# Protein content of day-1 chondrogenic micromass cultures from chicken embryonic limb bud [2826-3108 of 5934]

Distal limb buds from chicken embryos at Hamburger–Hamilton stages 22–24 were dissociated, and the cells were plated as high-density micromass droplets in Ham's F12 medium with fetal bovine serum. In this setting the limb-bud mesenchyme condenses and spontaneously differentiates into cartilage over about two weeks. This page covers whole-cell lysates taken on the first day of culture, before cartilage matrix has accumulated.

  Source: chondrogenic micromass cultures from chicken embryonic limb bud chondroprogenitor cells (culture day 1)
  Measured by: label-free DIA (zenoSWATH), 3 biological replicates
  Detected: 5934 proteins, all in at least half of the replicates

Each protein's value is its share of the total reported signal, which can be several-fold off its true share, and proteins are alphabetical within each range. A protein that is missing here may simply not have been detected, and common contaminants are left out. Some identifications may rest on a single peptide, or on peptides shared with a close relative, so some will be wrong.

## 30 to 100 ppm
gene	name
A0A1D5P033	BTB domain-containing protein
A0A1D5P2K7	Mediator complex subunit 23
A0A1D5PHB1	HEXIM P-TEFb complex subunit 1
A0A1D5PZY7	WD_REPEATS_REGION domain-containing protein
A0A1L1RVZ0	28S ribosomal protein S15, mitochondrial
A0A3Q2TUG0	cwf21 domain-containing protein
A0A3Q2U257	CHDCT2 domain-containing protein
A0A3Q2U2C6	CLPTM1 regulator of GABA type A receptor forward trafficking
A0A3Q2U5F3	PDZ domain-containing protein
A0A3Q2U669	Uncharacterized protein
A0A3Q2UIZ8	Uncharacterized protein
A0A3Q3A8P1	Iron-sulfur cluster assembly 2
A0A3Q3AGE2	Uncharacterized protein
ABCF3	Uncharacterized protein
ABR	Active breakpoint cluster region-related protein
ACAD11	Acyl-CoA dehydrogenase family member 11
ACOT13	4HBT domain-containing protein
ACOX1	Acyl-coenzyme A oxidase
ADD3	Aldolase_II domain-containing protein
ALG1	Glycos_transf_1 domain-containing protein
ALPL	Alkaline phosphatase
ANKRD13A	Uncharacterized protein
ANXA7	Annexin
APOOL	MICOS complex subunit
APPL1	Uncharacterized protein
ARFGAP1	Arf-GAP domain-containing protein
ARFIP1	AH domain-containing protein
ARHGAP18	Rho-GAP domain-containing protein
ARID1B	ARID domain-containing protein
ASMTL	Uncharacterized protein
ATF2	Uncharacterized protein
ATP12A	Sodium/potassium-transporting ATPase subunit alpha
ATP13A1	Uncharacterized protein
ATP2B1	Calcium-transporting ATPase
ATP5S	ATP synthase subunit s, mitochondrial
B3GLCT	Uncharacterized protein
BAG3	Uncharacterized protein
BCL10	CARD domain-containing protein
BIRC6	UBC core domain-containing protein
BNC2	Uncharacterized protein
BRAF	Serine/threonine-protein kinase B-raf
BTAF1	Uncharacterized protein
C17H9orf78	Chromosome 9 open reading frame 78
CA8	Alpha-carbonic anhydrase domain-containing protein
CA9	Carbonic anhydrase
CAMK1	Protein kinase domain-containing protein
CAST	Calpain inhibitor
CCDC6	Uncharacterized protein
CDK12	Protein kinase domain-containing protein
CDK7	Cell division protein kinase 7
CDKAL1	CDK5 regulatory subunit-associated protein 1-like 1
CGGBP1	Uncharacterized protein
CHAF1B	Chromatin assembly factor 1 subunit B
CHCHD2P9	CHCH domain-containing protein
CKAP2	Uncharacterized protein
CMTR1	Cap-specific mRNA (nucleoside-2'-O-)-methyltransferase 1
COG5	Conserved oligomeric Golgi complex subunit 5
COL1A2	Collagen alpha-2(I) chain
COL2A1	Collagen alpha-1(II) chain
COL5A2	Uncharacterized protein
COL6A3	Collagen alpha-3(VI) chain
COMTD1	Uncharacterized protein
CPNE3	Uncharacterized protein
CREB1	cAMP response element-binding protein
CRELD2	Uncharacterized protein
cRhoB	GTP-binding protein
CTDP1	RNA polymerase II subunit A C-terminal domain phosphatase
CYTH3	Uncharacterized protein
DBT	Dihydrolipoamide acetyltransferase component of pyruvate dehydrogenase complex
DCN	Decorin
DCTN6	Dynactin subunit 6
DCUN1D5	DCN1-like protein
DDAH1	Dimethylargininase
DDRGK1	DDRGK domain-containing protein 1
DDX10	RNA helicase
DDX41	RNA helicase
DESI1	PPPDE domain-containing protein
DIMT1	rRNA adenine N(6)-methyltransferase
DSP	SH3 domain-containing protein
EBF2	IPT/TIG domain-containing protein
ECD	Uncharacterized protein
EI24	Uncharacterized protein
ELMO2	ELMO domain-containing protein
ELMOD2	ELMO domain-containing protein
ELOVL5	Elongation of very long chain fatty acids protein 5
EMC6	ER membrane protein complex subunit 6
EPB41	FERM domain-containing protein
EPHB2	Receptor protein-tyrosine kinase
ERAL1	ERA-like protein 1
ESF1	NUC153 domain-containing protein
ETNK1	Uncharacterized protein
EXOC3	Exocyst complex component 3
EXOSC2	Ribosomal RNA-processing protein 4
EYA3	Eyes absent homolog
F1NG21	SpoU_sub_bind domain-containing protein
FAAH2	Amidase domain-containing protein
FAHD1	FAA_hydrolase domain-containing protein
FAM129B	PH domain-containing protein
FAM98A	Uncharacterized protein
FASTKD2	RAP domain-containing protein
FBN3	Uncharacterized protein
FGGY	Uncharacterized protein
FLII	Uncharacterized protein
FLNA	Uncharacterized protein
FOCAD	DUF3730 domain-containing protein
FOXK1	Uncharacterized protein
GALK1	Uncharacterized protein
GAPVD1	Uncharacterized protein
GAS41	YEATS domain-containing protein 4
GGA1	Uncharacterized protein
GIT1	ANK_REP_REGION domain-containing protein
GLOD4	Uncharacterized protein
GLRX5	Glutaredoxin domain-containing protein
GNE	Epimerase_2 domain-containing protein
GOLT1B	Uncharacterized protein
GPAT	Amidophosphoribosyltransferase
GTF2A2	Transcription initiation factor IIA subunit 2
GUSB	Uncharacterized protein
HDDC2	5'-deoxynucleotidase HDDC2
HELLS	Uncharacterized protein
HOXA13	Homeobox protein Hox-D13
HPF1	Uncharacterized protein
HPRT1	Hypoxanthine-guanine phosphoribosyltransferase
HSD17B11	Uncharacterized protein
HSPG2	Uncharacterized protein
ILVBL	2-hydroxyacyl-CoA lyase 2
INSR	Tyrosine-protein kinase receptor
ISCU	NifU_N domain-containing protein
ISOC1	Isochorismatase domain-containing protein
ISY1	Uncharacterized protein
K-RAS	Uncharacterized protein
KCTD12	BTB domain-containing protein
KDM4A	[Histone H3]-trimethyl-L-lysine(9) demethylase
KIF13B	Uncharacterized protein
KIF1B	Uncharacterized protein
KYAT3	Cysteine-S-conjugate beta-lyase 2
L3HYPDH	Trans-3-hydroxy-L-proline dehydratase
LARP4B	HTH La-type RNA-binding domain-containing protein
LARS2	Leucyl-tRNA synthetase
LDB1	LIM domain-binding protein 1
LOC100857197	Uncharacterized protein
LOC101748916	SER_THR_PHOSPHATASE domain-containing protein
LOC107050883	Peptidylprolyl isomerase
LOC107057625	Uncharacterized protein
LOC112530162	Uncharacterized protein
LYRM4	Uncharacterized protein
M9NCD4	Tripartite motif-containing protein 28
MAP2K2	Dual-specificity mitogen-activated protein kinase kinase 2
MAP7D1	Uncharacterized protein
MAT2B	Methionine adenosyltransferase 2 subunit beta
MATN4	Uncharacterized protein
METTL3	Uncharacterized protein
MEX3D	RING-type domain-containing protein
MPHOSPH10	U3 small nucleolar ribonucleoprotein protein MPP10
MPRIP	Uncharacterized protein
MRPL34	39S ribosomal protein L34, mitochondrial
MRPS11	Uncharacterized protein
MRPS14	Uncharacterized protein
MRPS36	Alpha-ketoglutarate dehydrogenase subunit 4
MTMR1	Phosphatidylinositol-3,5-bisphosphate 3-phosphatase
MTMR9	Myotubularin phosphatase domain-containing protein
NAA20	N-acetyltransferase domain-containing protein
NAPRT	Nicotinate phosphoribosyltransferase
NAT8B	N-acetyltransferase domain-containing protein
NDUFB8	NADH dehydrogenase [ubiquinone] 1 beta subcomplex subunit 8, mitochondrial
NECAP1	DUF1681 domain-containing protein
NENF	Cytochrome b5 heme-binding domain-containing protein
NEU2	Exo-alpha-sialidase
NKD1	Protein naked cuticle homolog
NRBP1	Protein kinase domain-containing protein
NT5C1B	Uncharacterized protein
NUMB	Protein numb homolog
O73665	Desmin
OARD1	Macro domain-containing protein
ORMDL3	ORM1-like protein
OSBPL8	Oxysterol-binding protein
P3H3	Procollagen-proline 3-dioxygenase
PACS1	Uncharacterized protein
PAF1	RNA polymerase II-associated factor 1 homolog
PBXIP1	Uncharacterized protein
PCBP4	Uncharacterized protein
PDE12	Endo/exonuclease/phosphatase domain-containing protein
PEX11B	Uncharacterized protein
PIGK	GPI-anchor transamidase
PIP4K2A	Phosphatidylinositol 5-phosphate 4-kinase type-2 alpha
PLEKHF1	Uncharacterized protein
PLK1	Serine/threonine-protein kinase PLK
POLB	DNA polymerase
POLD3	DNA polymerase delta subunit 3
PPIE	Peptidyl-prolyl cis-trans isomerase E
PPIL4	Peptidyl-prolyl cis-trans isomerase
PPP2R5A	Serine/threonine protein phosphatase 2A regulatory subunit
PPP4R3B	SMK-1 domain-containing protein
PRKAA1	Acetyl-CoA carboxylase kinase
PRKAG1	5'-AMP-activated protein kinase subunit gamma-1
PRKCD	Protein kinase C delta type
PRKCI	Protein kinase C
PROSC	Pyridoxal phosphate homeostasis protein
PRRX2	Paired mesoderm homeobox protein 2
PSMG1	Proteasome assembly chaperone 1
PTEN	Phosphatidylinositol 3,4,5-trisphosphate 3-phosphatase and dual-specificity protein phosphatase PTEN
PTGFRN	Uncharacterized protein
PTPMT1	Uncharacterized protein
PTPN9	Uncharacterized protein
PWP1	WD_REPEATS_REGION domain-containing protein
QRSL1	Glutamyl-tRNA(Gln) amidotransferase subunit A, mitochondrial
QSOX2	Sulfhydryl oxidase
RAB12	Uncharacterized protein
RASA1	Uncharacterized protein
RBM27	Uncharacterized protein
RBMX2	Uncharacterized protein
RCJMB04_19a18	Clat_adaptor_s domain-containing protein
RCJMB04_1d3	Septin-type G domain-containing protein
RCJMB04_23p16	FABP domain-containing protein
RCJMB04_24a8	tRNA(His) guanylyltransferase
RCJMB04_27m5	Deacetylase sirtuin-type domain-containing protein
RCJMB04_33c16	Polysacc_synt_4 domain-containing protein
RCJMB04_35b4	SURF6 domain-containing protein
RCJMB04_4g15	Pol_alpha_B_N domain-containing protein
RCJMB04_4j14	Ribosomal protein S6 kinase
RCJMB04_8f10	Protein kinase domain-containing protein
RCJMB04_9n20	Isocitrate dehydrogenase
RDH10	NADP-retinol dehydrogenase
RDH14	Uncharacterized protein
RIOK3	Serine/threonine-protein kinase RIO3
ROBO1	Uncharacterized protein
ROCK2	Rho-associated protein kinase 2
RTF1	Plus3 domain-containing protein
RTN4	Reticulon
SARS2	Seryl-tRNA synthetase
SCFD2	Uncharacterized protein
SEC61G	Protein transport protein Sec61 subunit gamma
SELENOF	Sep15_SelM domain-containing protein
SENP1	ULP_PROTEASE domain-containing protein
SFXN3	Sidoreflexin
SH3BP4	Uncharacterized protein
SIGMAR1	Sigma 1-type opioid receptor
SLC17A8	Vesicular glutamate transporter 3
SLC1A4	Uncharacterized protein
SLC38A1	Aa_trans domain-containing protein
SNTA1	Uncharacterized protein
SNX9	Sorting nexin
SP1	Uncharacterized protein
SPECC1L	Cytospin-A
SPTLC2	Aminotran_1_2 domain-containing protein
SRBD1	S1 motif domain-containing protein
SRSF5	Uncharacterized protein
SRSF5	Uncharacterized protein
SRXN1	Sulfiredoxin
STAT1	Signal transducer and activator of transcription
STAT5B	Signal transducer and activator of transcription
STK25	Protein kinase domain-containing protein
SYNE3	KASH domain-containing protein
SYNGR2	Synaptogyrin
TAF5	Uncharacterized protein
TANC2	Uncharacterized protein
TBC1D13	Rab-GAP TBC domain-containing protein
TBC1D2B	Rab-GAP TBC domain-containing protein
TBL2	WD_REPEATS_REGION domain-containing protein
TBP	TATA-binding protein 1
TCEA2	Uncharacterized protein
TCP11L1	Uncharacterized protein
THY1	Thy-1 antigen
TIMM13	Mitochondrial import inner membrane translocase subunit
TMEM223	Uncharacterized protein
TOMM34	Uncharacterized protein
TRRAP	Uncharacterized protein
TSG101	Uncharacterized protein
UBE2A	Ubiquitin-conjugating enzyme
UBE4B	U-box domain-containing protein
UBFD1	Ubiquitin-like domain-containing protein
UFSP2	Ufm1-specific protease 2
UHRF1	RING-type E3 ubiquitin transferase
UHRF2	RING-type E3 ubiquitin transferase
USE1	USE1-like protein
UTP3	Sas10 domain-containing protein
VPS16	Vacuolar protein sorting-associated protein 16 homolog
VPS26B	Uncharacterized protein
VTI1B	t-SNARE coiled-coil homology domain-containing protein
XPO4	Exportin-4
YLPM1	Uncharacterized protein
ZFX	Uncharacterized protein
ZIC2	Zinc finger protein Zic2